Title: Metabolites in roots of African bermudagrass line AB33 infested with sting nematodes

Clones of the moderately tolerant African bermudagrass line AB33 were inoculated with sting nematodes (Belonolaimus longicaudatus), a root-feeding ectoparasite that is a major pest of turfgrass. After ninety days of nematode feeding and reproduction, the roots were rinsed, frozen and freeze-dried for untargeted metabolite profiling.

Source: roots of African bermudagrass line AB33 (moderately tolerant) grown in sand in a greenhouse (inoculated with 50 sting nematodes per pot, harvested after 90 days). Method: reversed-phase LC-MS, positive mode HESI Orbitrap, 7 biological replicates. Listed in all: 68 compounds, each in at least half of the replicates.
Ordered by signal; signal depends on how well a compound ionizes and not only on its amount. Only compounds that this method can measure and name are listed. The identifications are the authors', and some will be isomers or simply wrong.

Betaine
Glutamic acid
Citric acid
Erythritol
Hexose disaccharide
4-Guanidinobutanoic acid
Glutamine
Carnitine
Leucine
Glucosamine or Mannosamine
GABA
Aspartic acid
Tryptophan
Glutathione disulfide
Isoleucine
D-Malic acid
Phenylalanine
Tyrosine
Phosphocholine
Proline
Pipecolic acid
Hexose
Threonine or Homoserine
4-Hydroxyphenylglycine
Glycerol
Phosphate
Alanine or Sarcosine
1-Aminocyclopropanecarboxylic acid
Pyroglutamic acid
2-Aminoadipic acid or N-Methylglutamic acid
LPC 16:0
Isocitric acid
Picolinic acid
Hexose 6-phosphate
Pyridoxal
Phenethylamine
Hexitol
5'-Deoxyadenosine
LL-2,6-Diaminopimelic acid
Pantothenic acid
Methionine
Guanine
Quinic acid
Urocanic acid
Isocytosine
Cytosine
N-alpha-Acetyllysine
Citrulline
Trigonelline
Methyl beta-D-galactoside
Lactic acid
trans-Cinnamic acid
2-Oxoglutaric acid
Sulcatol
LPE 18:1
Stachyose
Succinic acid
Palmitoleic acid
Uric acid
Pentitol
Creatine
Caffeic acid
Eugenol or Isoeugenol
Camphor
Spermidine
Arachidonic acid
Nonanoic acid
Anthranilic acid

Glycine betaine and glutamate share the top place, followed by citrate, erythritol and a hexose disaccharide. Amino acids, GABA and 4-guanidinobutanoate fill much of the upper list.